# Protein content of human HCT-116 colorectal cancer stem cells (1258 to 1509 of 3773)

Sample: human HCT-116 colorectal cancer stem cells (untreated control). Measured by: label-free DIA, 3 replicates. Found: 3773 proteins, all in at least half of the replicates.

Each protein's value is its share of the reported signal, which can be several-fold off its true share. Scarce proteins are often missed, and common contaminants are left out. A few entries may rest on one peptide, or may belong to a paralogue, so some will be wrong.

Gene name,Description,Share (ppm),Detected in
UBE2Z,Ubiquitin-conjugating enzyme E2 Z,110,3/3
NUP50,Nuclear pore complex protein Nup50,110,3/3
TOR1AIP1,Torsin-1A-interacting protein 1,110,3/3
ACOT9,"Acyl-coenzyme A thioesterase 9, mitochondrial",110,3/3
ADSS2,Adenylosuccinate synthetase isozyme 2,110,3/3
PIN1,Peptidyl-prolyl cis-trans isomerase NIMA-interacting 1,110,3/3
CHCHD2,Coiled-coil-helix-coiled-coil-helix domain-containing protein 2,110,3/3
MTREX,Exosome RNA helicase MTR4,110,3/3
FDPS,Farnesyl pyrophosphate synthase,110,3/3
CLPP,"ATP-dependent Clp protease proteolytic subunit, mitochondrial",110,3/3
UPF1,Regulator of nonsense transcripts 1,110,3/3
MRPL22,Large ribosomal subunit protein uL22m,110,3/3
SPINT2,Kunitz-type protease inhibitor 2,110,3/3
SPTBN1,"Spectrin beta chain, non-erythrocytic 1",110,3/3
MRPS35,Small ribosomal subunit protein mS35,110,3/3
SEC24C,Protein transport protein Sec24C,110,3/3
NOP10,H/ACA ribonucleoprotein complex subunit 3,110,3/3
SLTM,SAFB-like transcription modulator,110,3/3
MESD,LRP chaperone MESD,110,3/3
CHRAC1,Chromatin accessibility complex protein 1,110,3/3
GADD45GIP1,Large ribosomal subunit protein mL64,110,3/3
UQCRQ,Cytochrome b-c1 complex subunit 8,110,3/3
IPO4,Importin-4,110,3/3
LRBA,Lipopolysaccharide-responsive and beige-like anchor protein,110,3/3
TAP2,Antigen peptide transporter 2,110,3/3
AP1G1,AP-1 complex subunit gamma-1,110,3/3
NAT10,RNA cytidine acetyltransferase,110,3/3
VASP,Vasodilator-stimulated phosphoprotein,110,3/3
ADO,2-aminoethanethiol dioxygenase,110,3/3
TIAL1,Nucleolysin TIAR,110,3/3
DYNLRB2/DYNLRB1,Dynein light chain roadblock-type 2,110,3/3
NUP160,Nuclear pore complex protein Nup160,110,3/3
DFFA,DNA fragmentation factor subunit alpha,110,3/3
SRP72,Signal recognition particle subunit SRP72,110,3/3
ACADM,"Medium-chain specific acyl-CoA dehydrogenase, mitochondrial",110,3/3
UGP2,UTP--glucose-1-phosphate uridylyltransferase,110,3/3
SLC25A10,Mitochondrial dicarboxylate carrier,110,3/3
ARHGEF1,Rho guanine nucleotide exchange factor 1,110,3/3
SMIM20,Small integral membrane protein 20,110,3/3
MDC1,Mediator of DNA damage checkpoint protein 1,110,3/3
ACO1,Cytoplasmic aconitate hydratase,110,3/3
SART1,U4/U6.U5 tri-snRNP-associated protein 1,110,3/3
PTCD3,Small ribosomal subunit protein mS39,100,3/3
EPHA2,Ephrin type-A receptor 2,100,3/3
RAB10,Ras-related protein Rab-10,100,3/3
CSNK2A1,Casein kinase II subunit alpha,100,3/3
SQOR,"Sulfide:quinone oxidoreductase, mitochondrial",100,3/3
UBE2L3,Ubiquitin-conjugating enzyme E2 L3,100,3/3
MRPS6,Small ribosomal subunit protein bS6m,100,3/3
EREG,Proepiregulin,100,3/3
TRMT10C,tRNA methyltransferase 10 homolog C,100,3/3
PPL,Periplakin,100,3/3
RAB31/RAB22A,Ras-related protein Rab-31,100,3/3
PMM2,Phosphomannomutase 2,100,3/3
NME3,Nucleoside diphosphate kinase 3,100,3/3
PQBP1,Polyglutamine-binding protein 1,100,3/3
EBP,"3-beta-hydroxysteroid-Delta(8),Delta(7)-isomerase",100,3/3
SDHB,"Succinate dehydrogenase [ubiquinone] iron-sulfur subunit, mitochondrial",100,3/3
ZRANB2,Zinc finger Ran-binding domain-containing protein 2,100,3/3
SEC16A,Protein transport protein Sec16A,100,3/3
CFL2,Cofilin-2,100,3/3
TECR,Very-long-chain enoyl-CoA reductase,100,3/3
RAB25,Ras-related protein Rab-25,100,3/3
MRPL17,Large ribosomal subunit protein bL17m,100,3/3
PES1,Pescadillo homolog,100,3/3
COX20,"Cytochrome c oxidase assembly protein COX20, mitochondrial",100,3/3
SLC25A1,"Tricarboxylate transport protein, mitochondrial",100,3/3
NCLN,BOS complex subunit NCLN,100,3/3
PDS5A,Sister chromatid cohesion protein PDS5 homolog A,100,3/3
UFM1,Ubiquitin-fold modifier 1,100,2/3
ITGA5,Integrin alpha-5,100,3/3
DPP7,Dipeptidyl peptidase 2,100,3/3
BCL2L1,Bcl-2-like protein 1,100,3/3
DCTPP1,dCTP pyrophosphatase 1,100,3/3
TOMM40,Mitochondrial import receptor subunit TOM40 homolog,100,3/3
POLR1C,DNA-directed RNA polymerases I and III subunit RPAC1,100,3/3
PSMD4,26S proteasome non-ATPase regulatory subunit 4,100,3/3
LSM6,U6 snRNA-associated Sm-like protein LSm6,100,3/3
DDX6,Probable ATP-dependent RNA helicase DDX6,100,3/3
TAF15,TATA-binding protein-associated factor 2N,100,3/3
PDLIM1,PDZ and LIM domain protein 1,100,3/3
MAD2L1,Mitotic spindle assembly checkpoint protein MAD2A,100,3/3
PTMS,Parathymosin,100,3/3
MACROD1,ADP-ribose glycohydrolase MACROD1,100,3/3
PRRC2C,Protein PRRC2C,100,3/3
XRN2,5'-3' exoribonuclease 2,100,3/3
UBQLN2,Ubiquilin-2,100,3/3
RRAS,Ras-related protein R-Ras,100,3/3
SCRN1,Secernin-1,100,3/3
SMC3,Structural maintenance of chromosomes protein 3,100,3/3
RCL1,RNA 3'-terminal phosphate cyclase-like protein,100,3/3
FAM162A,Protein FAM162A,100,3/3
PODXL,Podocalyxin,100,3/3
REXO2,"Oligoribonuclease, mitochondrial",100,3/3
GFPT1,Glutamine--fructose-6-phosphate aminotransferase [isomerizing] 1,100,3/3
TWF2,Twinfilin-2,100,3/3
NOL7,U3 small nucleolar RNA-associated protein NOL7,100,3/3
UBTF,Nucleolar transcription factor 1,100,3/3
DDX42,ATP-dependent RNA helicase DDX42,100,3/3
ITPR3,"Inositol 1,4,5-trisphosphate-gated calcium channel ITPR3",100,3/3
SMAD3,Mothers against decapentaplegic homolog 3,100,3/3
SMNDC1,Survival of motor neuron-related-splicing factor 30,100,3/3
MRPL18,Large ribosomal subunit protein uL18m,100,3/3
CORO1C,Coronin-1C,100,3/3
CSTF2,Cleavage stimulation factor subunit 2,100,3/3
POLR2H,"DNA-directed RNA polymerases I, II, and III subunit RPABC3",100,3/3
MRPL54,Large ribosomal subunit protein mL54,99,3/3
TPD52L1,Tumor protein D53,99,3/3
SDSL,Serine dehydratase-like,99,3/3
PTBP3,Polypyrimidine tract-binding protein 3,99,3/3
TCERG1,Transcription elongation regulator 1,99,3/3
HPF1,Histone PARylation factor 1,99,3/3
SP100,Nuclear autoantigen Sp-100,99,3/3
GLG1,Golgi apparatus protein 1,99,3/3
UNC45A,Protein unc-45 homolog A,99,3/3
EHBP1L1,EH domain-binding protein 1-like protein 1,99,3/3
HMGA2,High mobility group protein HMGI-C,99,3/3
LLGL2,LLGL scribble cell polarity complex component 2,98,3/3
CDH1,Cadherin-1,98,3/3
TRMT112,Multifunctional methyltransferase subunit TRM112-like protein,98,3/3
CYRIB,CYFIP-related Rac1 interactor B,98,3/3
HEXA,Beta-hexosaminidase subunit alpha,98,2/3
UBE3A,Ubiquitin-protein ligase E3A,98,3/3
MRPL1,Large ribosomal subunit protein uL1m,98,3/3
MOGS,Mannosyl-oligosaccharide glucosidase,98,3/3
TMEM123,Porimin,98,3/3
CLPX,"ATP-dependent clpX-like chaperone, mitochondrial",97,3/3
SLC25A22,Mitochondrial glutamate carrier 1,97,3/3
DNTTIP2,Deoxynucleotidyltransferase terminal-interacting protein 2,97,3/3
TRIP10,Cdc42-interacting protein 4,97,3/3
CNOT1,CCR4-NOT transcription complex subunit 1,97,3/3
SSR4,Translocon-associated protein subunit delta,97,3/3
MRPL43,Large ribosomal subunit protein mL43,97,3/3
CCAR1,Cell division cycle and apoptosis regulator protein 1,97,3/3
PPP4C,Serine/threonine-protein phosphatase 4 catalytic subunit,97,3/3
NHLRC2,NHL repeat-containing protein 2,97,3/3
TAB1,TGF-beta-activated kinase 1 and MAP3K7-binding protein 1,97,3/3
PHF5A,PHD finger-like domain-containing protein 5A,96,3/3
GRWD1,Glutamate-rich WD repeat-containing protein 1,96,3/3
POLE3,DNA polymerase epsilon subunit 3,96,3/3
ASNS,Asparagine synthetase [glutamine-hydrolyzing],96,3/3
USP39,Ubiquitin carboxyl-terminal hydrolase 39,96,3/3
HSPA4L,Heat shock 70 kDa protein 4L,96,3/3
GNAS,Guanine nucleotide-binding protein G(s) subunit alpha isoforms short,96,3/3
HK2,Hexokinase-2,96,3/3
PRPSAP2,Phosphoribosyl pyrophosphate synthase-associated protein 2,95,3/3
UBE3C,Ubiquitin-protein ligase E3C,95,3/3
GSK3B,Glycogen synthase kinase-3 beta,95,3/3
NDUFB10,NADH dehydrogenase [ubiquinone] 1 beta subcomplex subunit 10,95,3/3
BCCIP,BRCA2 and CDKN1A-interacting protein,95,3/3
UBE2O,(E3-independent) E2 ubiquitin-conjugating enzyme,95,3/3
KIFBP,KIF-binding protein,95,3/3
TM9SF3,Transmembrane 9 superfamily member 3,95,3/3
PLAA,Phospholipase A-2-activating protein,95,3/3
RAVER1,Ribonucleoprotein PTB-binding 1,95,3/3
DNAJC7,DnaJ homolog subfamily C member 7,95,3/3
EML2,Echinoderm microtubule-associated protein-like 2,95,3/3
NUDCD1,NudC domain-containing protein 1,95,3/3
KTN1,Kinectin,95,3/3
ASS1,Argininosuccinate synthase,94,3/3
C8orf82,UPF0598 protein C8orf82,94,3/3
ARFIP1,Arfaptin-1,94,3/3
IDH3B,"Isocitrate dehydrogenase [NAD] subunit beta, mitochondrial",94,3/3
MGST1,Microsomal glutathione S-transferase 1,94,3/3
LIN7C,Protein lin-7 homolog C,94,3/3
NDUFA4,Cytochrome c oxidase subunit NDUFA4,94,3/3
DNMT1,DNA (cytosine-5)-methyltransferase 1,94,3/3
SNX12,Sorting nexin-12,94,3/3
OXSR1,Serine/threonine-protein kinase OSR1,94,3/3
MRPL10,Large ribosomal subunit protein uL10m,94,3/3
HSP90AB2P,Putative heat shock protein HSP 90-beta 2,94,2/3
NMD3,60S ribosomal export protein NMD3,94,3/3
DDR1,Epithelial discoidin domain-containing receptor 1,94,2/3
LSM3,U6 snRNA-associated Sm-like protein LSm3,93,3/3
MAN2C1,Alpha-mannosidase 2C1,93,3/3
RELA,Transcription factor p65,93,3/3
SLC35B2,Adenosine 3'-phospho 5'-phosphosulfate transporter 1,93,3/3
EXOSC6,Exosome complex component MTR3,93,3/3
LYPLAL1,Lysophospholipase-like protein 1,93,3/3
PNPT1,"Polyribonucleotide nucleotidyltransferase 1, mitochondrial",93,3/3
IDH2,"Isocitrate dehydrogenase [NADP], mitochondrial",93,3/3
ERLIN2,Erlin-2,93,3/3
HRG,Histidine-rich glycoprotein,92,3/3
PCYT1A,Choline-phosphate cytidylyltransferase A,92,3/3
DPM3,Dolichol-phosphate mannosyltransferase subunit 3,92,3/3
FLII,Protein flightless-1 homolog,92,3/3
SUGP2,SURP and G-patch domain-containing protein 2,92,3/3
NDUFA2,NADH dehydrogenase [ubiquinone] 1 alpha subcomplex subunit 2,92,3/3
TIMM44,Mitochondrial import inner membrane translocase subunit TIM44,92,3/3
MPDU1,Mannose-P-dolichol utilization defect 1 protein,92,3/3
RAB13,Ras-related protein Rab-13,92,3/3
RRM1,Ribonucleoside-diphosphate reductase large subunit,92,3/3
ABCF1,ATP-binding cassette sub-family F member 1,92,3/3
LSM4,U6 snRNA-associated Sm-like protein LSm4,91,3/3
ZNF292,Zinc finger protein 292,91,3/3
IARS2,"Isoleucine--tRNA ligase, mitochondrial",91,3/3
BANF1,Barrier-to-autointegration factor,91,3/3
SRRM1,Serine/arginine repetitive matrix protein 1,91,3/3
UBAP2L,Ubiquitin-associated protein 2-like,91,3/3
SRXN1,Sulfiredoxin-1,91,3/3
ALCAM,CD166 antigen,91,3/3
MRPS18A,Large ribosomal subunit protein mL66,91,3/3
TMEM256,Transmembrane protein 256,91,3/3
CYP51A1,Lanosterol 14-alpha demethylase,91,3/3
CUL1,Cullin-1,91,3/3
SON,Protein SON,91,3/3
WDR36,WD repeat-containing protein 36,91,3/3
OASL,2'-5'-oligoadenylate synthase-like protein,91,3/3
FOXK1,Forkhead box protein K1,90,3/3
PPP1R14B,Protein phosphatase 1 regulatory subunit 14B,90,3/3
DKC1,H/ACA ribonucleoprotein complex subunit DKC1,90,3/3
EMSY,BRCA2-interacting transcriptional repressor EMSY,90,2/3
BAZ1B,Tyrosine-protein kinase BAZ1B,90,3/3
PDLIM2,PDZ and LIM domain protein 2,90,3/3
DPYS,Dihydropyrimidinase,90,3/3
ELP1,Elongator complex protein 1,90,3/3
COX5A,"Cytochrome c oxidase subunit 5A, mitochondrial",90,3/3
OXA1L,Mitochondrial inner membrane protein OXA1L,90,3/3
PMPCA,Mitochondrial-processing peptidase subunit alpha,90,3/3
PSMF1,Proteasome inhibitor PI31 subunit,90,3/3
HTATSF1,17S U2 SnRNP complex component HTATSF1,90,3/3
AK1,Adenylate kinase isoenzyme 1,89,3/3
SKP1,S-phase kinase-associated protein 1,89,3/3
MRPL27,Large ribosomal subunit protein bL27m,89,3/3
NLN,"Neurolysin, mitochondrial",89,3/3
NDUFB3,NADH dehydrogenase [ubiquinone] 1 beta subcomplex subunit 3,89,3/3
PPP1R7,Protein phosphatase 1 regulatory subunit 7,89,3/3
LARP1,La-related protein 1,89,3/3
LARP7,La-related protein 7,89,3/3
UGGT1,UDP-glucose:glycoprotein glucosyltransferase 1,89,3/3
CLINT1,Clathrin interactor 1,89,3/3
DNM1L,Dynamin-1-like protein,89,3/3
BLVRA,Biliverdin reductase A,89,3/3
EPS8L2,Epidermal growth factor receptor kinase substrate 8-like protein 2,89,3/3
MGST2,Microsomal glutathione S-transferase 2,89,3/3
PPIL1,Peptidyl-prolyl cis-trans isomerase-like 1,88,3/3
EXOSC5,Exosome complex component RRP46,88,3/3
NDUFA7,NADH dehydrogenase [ubiquinone] 1 alpha subcomplex subunit 7,88,3/3
PPIH,Peptidyl-prolyl cis-trans isomerase H,88,3/3
CTBP2,C-terminal-binding protein 2,88,3/3
TPM2,Tropomyosin beta chain,88,3/3
FTCD,Formimidoyltransferase-cyclodeaminase,88,3/3
PLOD3,Multifunctional procollagen lysine hydroxylase and glycosyltransferase LH3,88,3/3
ZNF706,Zinc finger protein 706,88,3/3
CFAP20,Cilia- and flagella-associated protein 20,87,3/3
DDX23,Probable ATP-dependent RNA helicase DDX23,87,3/3
KRR1,KRR1 small subunit processome component homolog,87,3/3
CTSZ,Cathepsin Z,87,3/3
SAE1,SUMO-activating enzyme subunit 1,87,3/3
TRIM47,E3 ubiquitin-protein ligase TRIM47,87,3/3
GNL3,Guanine nucleotide-binding protein-like 3,87,3/3
VAMP8,Vesicle-associated membrane protein 8,87,3/3